**Pseudomonas putida purM, Phosphoribosylformylglycinamidine cyclo-ligase [Q88MA9]**

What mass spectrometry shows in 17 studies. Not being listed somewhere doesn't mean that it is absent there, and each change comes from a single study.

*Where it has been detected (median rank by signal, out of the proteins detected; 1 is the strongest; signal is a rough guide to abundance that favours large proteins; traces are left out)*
cultured cells — no. 280 of 2000 (16 studies, middle half 230 to 300)

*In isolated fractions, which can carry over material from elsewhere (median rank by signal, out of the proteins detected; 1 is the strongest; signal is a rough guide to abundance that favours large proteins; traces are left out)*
cultured cells, membranes — no. 230 of 2400 (1 study)

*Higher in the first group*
2-aminoethylphosphonate as sole phosphorus source vs low phosphate, in membrane-enriched fraction of cultured Pseudomonas putida BIRD-1 ΔaepXVW mutant cells: 2x (n=3)

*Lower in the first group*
acetate vs glucose as carbon source, in Pseudomonas putida KT2440 wild-type strain cultures: 1.7x (n=3)